Sus scrofa HARS Histidyl-tRNA synthetase [F1RGD9]

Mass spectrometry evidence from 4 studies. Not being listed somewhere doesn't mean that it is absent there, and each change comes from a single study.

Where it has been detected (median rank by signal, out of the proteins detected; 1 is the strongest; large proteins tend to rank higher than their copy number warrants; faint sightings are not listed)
- stomach pylorus — #800 of 3000 (1 study)
- proximal colon — #880 of 3500 (1 study)
- distal colon — #940 of 3200 (1 study)
- left ventricle — #1200 of 5000 (1 study)
- right ventricle — #1200 of 5000 (1 study)
- duodenum — #1000 of 3500 (1 study)
- right atrium — #1300 of 5200 (1 study)
- left atrium — #1300 of 5200 (1 study)
- granulosa cells — #1300 of 4300 (1 study)
- jejunum — #1200 of 3500 (1 study)
- peripheral blood mononuclear cells — #1200 of 2800 (1 study)
- stomach fundus — #1100 of 2400 (1 study)
- cecum — #1600 of 3500 (1 study)
- ileum — #1800 of 3300 (1 study)